Title: NSDHL (NAD(P) dependent steroid dehydrogenase-like) in Equus caballus

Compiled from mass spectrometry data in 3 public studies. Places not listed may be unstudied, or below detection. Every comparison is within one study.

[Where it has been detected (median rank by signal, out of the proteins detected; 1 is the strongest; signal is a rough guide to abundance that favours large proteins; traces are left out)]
  myofibroblasts | #850 of 3200 (1 study)
  right atrium | #1800 of 4800 (1 study)
  right ventricle | #2000 of 4600 (1 study)
  left atrium | #2000 of 4500 (1 study)
  left ventricle | #2200 of 4500 (1 study)
  common digital extensor tendon | #2700 of 3800 (1 study)
  superficial digital flexor tendon | #3200 of 4600 (1 study)